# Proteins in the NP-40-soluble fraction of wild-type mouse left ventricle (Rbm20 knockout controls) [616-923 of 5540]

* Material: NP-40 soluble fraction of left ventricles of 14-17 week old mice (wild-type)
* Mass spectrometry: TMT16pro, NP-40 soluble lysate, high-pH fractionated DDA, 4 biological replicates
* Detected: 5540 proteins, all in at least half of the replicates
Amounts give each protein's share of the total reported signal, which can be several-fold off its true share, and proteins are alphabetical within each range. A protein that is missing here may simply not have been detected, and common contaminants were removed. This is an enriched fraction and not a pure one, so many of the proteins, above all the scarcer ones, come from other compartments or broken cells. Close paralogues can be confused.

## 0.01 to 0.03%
* Alpha-1B-glycoprotein (A1bg)
* Alanine--tRNA ligase, cytoplasmic (Aars1)
* ATP-binding cassette sub-family E member 1 (Abce1)
* 3-ketoacyl-CoA thiolase A, peroxisomal (Acaa1a)
* Acyl-CoA dehydrogenase family member 11 (Acad11)
* ATP-citrate synthase (Acly)
* Cytosolic acyl coenzyme A thioester hydrolase (Acot7)
* Acyl-coenzyme A thioesterase 9, mitochondrial (Acot9)
* Medium-chain acyl-CoA ligase ACSF2, mitochondrial (Acsf2)
* Malonate--CoA ligase ACSF3, mitochondrial (Acsf3)
* Beta-centractin (Actr1b)
* Actin-related protein 3 (Actr3)
* Acylphosphatase-2 (Acyp2)
* Afadin (Afdn)
* Agrin (Agrn)
* S-adenosylhomocysteine hydrolase-like protein 1 (Ahcyl1)
* A-kinase anchor protein 1, mitochondrial (Akap1)
* A-kinase anchor protein 12 (Akap12)
* 1,5-anhydro-D-fructose reductase (Akr1e2)
* Mitochondrial 10-formyltetrahydrofolate dehydrogenase (Aldh1l2)
* Delta-1-pyrroline-5-carboxylate dehydrogenase, mitochondrial (Aldh4a1)
* Alpha-aminoadipic semialdehyde dehydrogenase (Aldh7a1)
* 4-trimethylaminobutyraldehyde dehydrogenase (Aldh9a1)
* Alpha-protein kinase 3 (Alpk3)
* Alpha-methylacyl-CoA racemase (Amacr)
* AMP deaminase 3 (Ampd3)
* Ankyrin-3 (Ank3)
* Ankyrin repeat domain-containing protein 1 (Ankrd1)
* Ankyrin repeat domain-containing protein 17 (Ankrd17)
* Annexin A4 (Anxa4)
* Annexin A7 (Anxa7)
* AP-2 complex subunit alpha-2 (Ap2a2)
* Acylamino-acid-releasing enzyme (Apeh)
* Methylthioribulose-1-phosphate dehydratase (Apip)
* Apolipoprotein E (Apoe)
* ADP-ribosylation factor GTPase-activating protein 2 (Arfgap2)
* Actin-related protein 2/3 complex subunit 2 (Arpc2)
* Arsenite methyltransferase (As3mt)
* Ankyrin repeat and SOCS box protein 2 (Asb2)
* Aspartyl/asparaginyl beta-hydroxylase (Asph)
* ATPase family AAA domain-containing protein 3A (Atad3a)
* ATP synthase F(1) complex subunit epsilon, mitochondrial (Atp5f1e)
* ATP synthase F(0) complex subunit e, mitochondrial (Atp5me)
* V-type proton ATPase catalytic subunit A (Atp6v1a)
* ATP synthase mitochondrial F1 complex assembly factor 1 (Atpaf1)
* Ataxin-2 (Atxn2)
* Basal cell adhesion molecule (Bcam)
* B-cell receptor-associated protein 31 (Bcap31)
* 2-oxoisovalerate dehydrogenase subunit beta, mitochondrial (Bckdhb)
* Protein bicaudal D homolog 2 (Bicd2)
* 3'(2'),5'-bisphosphate nucleotidase 1 (Bpnt1)
* Complement C4-B (C4b)
* Carbonic anhydrase 2 (Ca2)
* Voltage-dependent calcium channel subunit alpha-2/delta-1 (Cacna2d1)
* Calpain-2 catalytic subunit (Capn2)
* F-actin-capping protein subunit alpha-2 (Capza2)
* F-actin-capping protein subunit beta (Capzb)
* Probable cysteine--tRNA ligase, mitochondrial (Cars2)
* 3-oxoacyl-[acyl-carrier-protein] reductase (Cbr4)
* Coiled-coil domain-containing protein 93 (Ccdc93)
* Carboxylesterase 1D (Ces1d)
* Complement factor B (Cfb)
* Complement factor I (Cfi)
* Cofilin-2 (Cfl2)
* Cytoskeleton-associated protein 4 (Ckap4)
* ATP-dependent clpX-like chaperone, mitochondrial (Clpx)
* Cytosolic non-specific dipeptidase (Cndp2)
* Cordon-bleu protein-like 1 (Cobll1)
* Collagen alpha-1(XIV) chain (Col14a1)
* Collagen alpha-2(VI) chain (Col6a2)
* Coatomer subunit beta (Copb1)
* COP9 signalosome complex subunit 2 (Cops2)
* Coronin-1B (Coro1b)
* Cysteine-rich protein 2 (Crip2)
* Quinone oxidoreductase (Cryz)
* Cold shock domain-containing protein E1 (Csde1)
* C-terminal-binding protein 2 (Ctbp2)
* Cathepsin D (Ctsd)
* Cullin-2 (Cul2)
* Cullin-4A (Cul4a)
* Dystroglycan 1 (Dag1)
* Nucleolar RNA helicase 2 (Ddx21)
* DENN domain-containing protein 4C (Dennd4c)
* ATP-dependent RNA helicase DHX29 (Dhx29)
* ATP-dependent RNA helicase DHX30 (Dhx30)
* ATP-dependent RNA helicase A (Dhx9)
* DnaJ homolog subfamily B member 11 (Dnajb11)
* DnaJ homolog subfamily C member 3 (Dnajc3)
* Dihydropyrimidinase-related protein 2 (Dpysl2)
* Developmentally-regulated GTP-binding protein 1 (Drg1)
* Cytoplasmic dynein 1 intermediate chain 2 (Dync1i2)
* Cytoplasmic dynein 1 light intermediate chain 2 (Dync1li2)
* Proteasome adapter and scaffold protein ECM29 (Ecpas)
* Elongation factor 1-delta (Eef1d)
* Eukaryotic translation initiation factor 2A (Eif2a)
* Eukaryotic translation initiation factor 2 subunit 2 (Eif2s2)
* Eukaryotic translation initiation factor 3 subunit B (Eif3b)
* Eukaryotic translation initiation factor 3 subunit D (Eif3d)
* Eukaryotic translation initiation factor 3 subunit G (Eif3g)
* Eukaryotic translation initiation factor 3 subunit L (Eif3l)
* Eukaryotic translation initiation factor 4 gamma 2 (Eif4g2)
* Band 4.1-like protein 2 (Epb41l2)
* ELKS/Rab6-interacting/CAST family member 1 (Erc1)
* Eukaryotic peptide chain release factor subunit 1 (Etf1)
* Prothrombin (F2)
* Constitutive coactivator of PPAR-gamma-like protein 1 (FAM120A)
* Phenylalanine--tRNA ligase alpha subunit (Farsa)
* Fibulin-5 (Fbln5)
* Peptidyl-prolyl cis-trans isomerase FKBP5 (Fkbp5)
* Fibronectin (Fn1)
* Fascin (Fscn1)
* FUN14 domain-containing protein 2 (Fundc2)
* Neutral alpha-glucosidase AB (Ganab)
* 1,4-alpha-glucan-branching enzyme (Gbe1)
* Guanylate-binding protein 9 (Gbp9)
* Guanine deaminase (Gda)
* ATPase GET3 (Get3)
* Ribosome-releasing factor 2, mitochondrial (Gfm2)
* Gamma-glutamylcyclotransferase (Ggct)
* Golgi apparatus protein 1 (Glg1)
* GMP synthase [glutamine-hydrolyzing] (Gmps)
* Guanine nucleotide-binding protein G(s) subunit alpha isoforms XLas (Gnas)
* Golgin subfamily A member 3 (Golga3)
* Glycerophosphocholine phosphodiesterase GPCPD1 (Gpcpd1)
* Phospholipid hydroperoxide glutathione peroxidase GPX4 (Gpx4)
* Glyoxylate reductase/hydroxypyruvate reductase (Grhpr)
* Glycogen synthase kinase-3 beta (Gsk3b)
* Glutathione S-transferase kappa 1 (Gstk1)
* Glutathione S-transferase Mu 2 (Gstm2)
* General transcription factor II-I (Gtf2i)
* Histone H1.0 (H1-0)
* Histidine--tRNA ligase, cytoplasmic (Hars1)
* High mobility group protein B2 (Hmgb2)
* Heterogeneous nuclear ribonucleoprotein A0 (Hnrnpa0)
* Heterogeneous nuclear ribonucleoproteins C1/C2 (Hnrnpc)
* Heterogeneous nuclear ribonucleoprotein H (Hnrnph1)
* Heterogeneous nuclear ribonucleoprotein U-like protein 1 (Hnrnpul1)
* 3-hydroxyacyl-CoA dehydrogenase type-2 (Hsd17b10)
* (3R)-3-hydroxyacyl-CoA dehydrogenase (Hsd17b8)
* Isocitrate dehydrogenase [NAD] subunit alpha, mitochondrial (Idh3a)
* Cation-independent mannose-6-phosphate receptor (Igf2r)
* Interleukin enhancer-binding factor 3 (Ilf3)
* Phosphatidylinositol 3,4,5-trisphosphate 5-phosphatase 2 (Inppl1)
* Inter-alpha-trypsin inhibitor heavy chain H1 (Itih1)
* Inter-alpha-trypsin inhibitor heavy chain H2 (Itih2)
* Intersectin-1 (Itsn1)
* Intersectin-2 (Itsn2)
* Influenza virus NS1A-binding protein homolog (Ivns1abp)
* Junction plakoglobin (Jup)
* Kinesin-like protein KIF1C (Kif1c)
* Plasma kallikrein (Klkb1)
* Importin subunit alpha-4 (Kpna3)
* Laminin subunit alpha-5 (Lama5)
* Cytosol aminopeptidase (Lap3)
* Probable leucine--tRNA ligase, mitochondrial (Lars2)
* Leucyl-cystinyl aminopeptidase (Lnpep)
* Prolow-density lipoprotein receptor-related protein 1 (Lrp1)
* Dual specificity mitogen-activated protein kinase kinase 2 (Map2k2)
* Mitogen-activated protein kinase 1 (Mapk1)
* Microtubule-associated protein RP/EB family member 2 (Mapre2)
* Methionine--tRNA ligase, mitochondrial (Mars2)
* Matrin-3 (Matr3)
* Methionine aminopeptidase 2 (Metap2)
* Mitofusin-1 (Mfn1)
* Malonyl-CoA decarboxylase, mitochondrial (Mlycd)
* Mannose-6-phosphate isomerase (Mpi)
* Large ribosomal subunit protein uL1m (Mrpl1)
* Large ribosomal subunit protein uL3m (Mrpl3)
* Large ribosomal subunit protein bL9m (Mrpl9)
* Small ribosomal subunit protein mS31 (Mrps31)
* Small ribosomal subunit protein mS34 (Mrps34)
* Metastasis-associated protein MTA2 (Mta2)
* Mitochondrial carrier homolog 2 (Mtch2)
* Translation initiation factor IF-2, mitochondrial (Mtif2)
* Myotubularin (Mtm1)
* Mitochondrial transcription rescue factor 1 (Mtres1)
* Myosin-11 (Myh11)
* NAD kinase 2, mitochondrial (Nadk2)
* NADH dehydrogenase [ubiquinone] 1 alpha subcomplex subunit 12 (Ndufa12)
* Cytochrome c oxidase subunit NDUFA4 (Ndufa4)
* NADH dehydrogenase [ubiquinone] 1 alpha subcomplex assembly factor 2 (Ndufaf2)
* Nidogen-2 (Nid2)
* Non-POU domain-containing octamer-binding protein (Nono)
* Nuclear protein localization protein 4 homolog (Nploc4)
* NAD(P)H dehydrogenase [quinone] 1 (Nqo1)
* Mimecan (Ogn)
* UDP-N-acetylglucosamine--peptide N-acetylglucosaminyltransferase 110 kDa subunit (Ogt)
* Obg-like ATPase 1 (Ola1)
* 5-oxoprolinase (Oplah)
* Oxysterol-binding protein 1 (Osbp)
* Polyadenylate-binding protein 1 (Pabpc1)
* Protein kinase C and casein kinase II substrate protein 3 (Pacsin3)
* Platelet-activating factor acetylhydrolase IB subunit beta (Pafah1b1)
* Bifunctional phosphoribosylaminoimidazole carboxylase/phosphoribosylaminoimidazole succinocarboxamide synthetase (Paics)
* Serine/threonine-protein kinase PAK 2 (Pak2)
* PALM2-AKAP2 fusion protein (Pakap)
* 4'-phosphopantetheine phosphatase (Pank4)
* Parkinson disease protein 7 homolog (Park7)
* Poly [ADP-ribose] polymerase 1 (Parp1)
* Choline-phosphate cytidylyltransferase A (Pcyt1a)
* Profilin-1 (Pfn1)
* 6-phosphogluconate dehydrogenase, decarboxylating (Pgd)
* Prohibitin 1 (Phb1)
* Phosphatidylinositol transfer protein alpha isoform (Pitpna)
* Plakophilin-2 (Pkp2)
* Phospholipase A-2-activating protein (Plaa)
* 1-phosphatidylinositol 4,5-bisphosphate phosphodiesterase (Plcb4)
* Perilipin-2 (Plin2)
* Plastin-3 (Pls3)
* Calcium-independent phospholipase A2-gamma (Pnpla8)
* Polymerase delta-interacting protein 2 (Poldip2)
* NADPH--cytochrome P450 reductase (Por)
* Protein phosphatase 1B (Ppm1b)
* Serine/threonine-protein phosphatase PP1-beta catalytic subunit (Ppp1cb)
* Serine/threonine-protein phosphatase 2A 56 kDa regulatory subunit alpha isoform (Ppp2r5a)
* Serine/threonine-protein phosphatase 5 (Ppp5c)
* 5'-AMP-activated protein kinase catalytic subunit alpha-2 (Prkaa2)
* Ribose-phosphate pyrophosphokinase 1 (Prps1)
* Protein PRRC2C (Prrc2c)
* PC4 and SFRS1-interacting protein (Psip1)
* Proteasome subunit alpha type-7 (Psma7)
* 26S proteasome regulatory subunit 6B (Psmc4)
* 26S proteasome non-ATPase regulatory subunit 13 (Psmd13)
* 26S proteasome non-ATPase regulatory subunit 6 (Psmd6)
* 26S proteasome non-ATPase regulatory subunit 7 (Psmd7)
* Proteasome activator complex subunit 1 (Psme1)
* Prostaglandin reductase 2 (Ptgr2)
* Prostaglandin reductase-3 (Ptgr3)
* Ras-related protein Rab-14 (Rab14)
* Ras-related protein Rab-7a (Rab7a)
* Geranylgeranyl transferase type-2 subunit alpha (Rabggta)
* Small ribosomal subunit protein RACK1 (Rack1)
* E3 SUMO-protein ligase RanBP2 (Ranbp2)
* Rho-related GTP-binding protein RhoC (Rhoc)
* Ribonuclease inhibitor (Rnh1)
* Aminopeptidase B (Rnpep)
* Large ribosomal subunit protein uL16 (Rpl10)
* Large ribosomal subunit protein eL13 (Rpl13)
* Large ribosomal subunit protein uL13 (Rpl13a)
* Large ribosomal subunit protein eL21 (Rpl21)
* Large ribosomal subunit protein eL27 (Rpl27)
* Large ribosomal subunit protein eL28 (Rpl28)
* Large ribosomal subunit protein eL29 (Rpl29)
* Large ribosomal subunit protein eL34 (Rpl34)
* Large ribosomal subunit protein uL6 (Rpl9)
* Small ribosomal subunit protein uS15 (Rps13)
* Small ribosomal subunit protein uS11 (Rps14)
* Small ribosomal subunit protein uS8 (Rps15a)
* Small ribosomal subunit protein uS10 (Rps20)
* Small ribosomal subunit protein uS7 (Rps5)
* Small ribosomal subunit protein uS4 (Rps9)
* RuvB-like 1 (Ruvbl1)
* Small COPII coat GTPase SAR1B (Sar1b)
* Ribosome maturation protein SBDS (Sbds)
* SEC23-interacting protein (Sec23ip)
* Sec24-related gene family, member C (S. cerevisiae) (Sec24c)
* Septin-2 (Septin2)
* NK13 (Serpinb6b)
* Antithrombin-III (Serpinc1)
* Splicing factor 3B subunit 3 (Sf3b3)
* Delta-sarcoglycan (Sgcd)
* Solute carrier family 12 member 7 (Slc12a7)
* Sarcolemmal membrane-associated protein (Slmap)
* Structural maintenance of chromosomes protein 3 (Smc3)
* Structural maintenance of chromosomes flexible hinge domain-containing protein 1 (Smchd1)
* Smoothelin (Smtn)
* Sorting nexin-2 (Snx2)
* Sorting nexin-5 (Snx5)
* Sorbin and SH3 domain-containing protein 1 (Sorbs1)
* Mitochondrial inner membrane m-AAA protease component paraplegin (Spg7)
* SPRY domain-containing protein 4 (Spryd4)
* Spectrin alpha chain, erythrocytic 1 (Spta1)
* Spectrin beta chain, erythrocytic (Sptb)
* Signal recognition particle subunit SRP54 (Srp54)
* Signal recognition particle subunit SRP72 (Srp72)
* Lupus La protein homolog (Ssb)
* Signal transducer and activator of transcription 3 (Stat3)
* Syntaxin-binding protein 3 (Stxbp3)
* Supervillin (Svil)
* Transforming acidic coiled-coil-containing protein 2 (Tacc2)
* Translational activator of cytochrome c oxidase 1 (Taco1)
* Threonine--tRNA ligase 1, cytoplasmic (Tars1)
* Threonine--tRNA ligase 2, cytoplasmic (Tars3)
* TBC1 domain family member 4 (Tbc1d4)
* Tubulin-folding cofactor B (Tbcb)
* FAST kinase domain-containing protein 4 (Tbrg4)
* Transcription elongation regulator 1 (Tcerg1)
* Thimet oligopeptidase (Thop1)
* Tight junction protein 1 (Tjp1)
* Tropomyosin alpha-3 chain (Tpm3)
* Transcription intermediary factor 1-beta (Trim28)
* CCA tRNA nucleotidyltransferase 1, mitochondrial (Trnt1)
* Elongation factor Ts, mitochondrial (Tsfm)
* Tubulin alpha-4A chain (Tuba4a)
* Twinfilin-1 (Twf1)
* Thioredoxin reductase 1, cytoplasmic (Txnrd1)
* Thioredoxin reductase 2, mitochondrial (Txnrd2)
* Ubiquitin-associated protein 2-like (Ubap2l)
* E3 ubiquitin-protein ligase UBR4 (Ubr4)
* Regulator of nonsense transcripts 1 (Upf1)
* General vesicular transport factor p115 (Uso1)
* Ubiquitin carboxyl-terminal hydrolase 14 (Usp14)
* Ubiquitin carboxyl-terminal hydrolase 5 (Usp5)
* Vacuolar protein sorting-associated protein 29 (Vps29)
* Tryptophan--tRNA ligase, cytoplasmic (Wars1)
* Serine/threonine-protein kinase WNK1 (Wnk1)
* Xaa-Pro aminopeptidase 1 (Xpnpep1)
* Zinc finger CCCH domain-containing protein 15 (Zc3h15)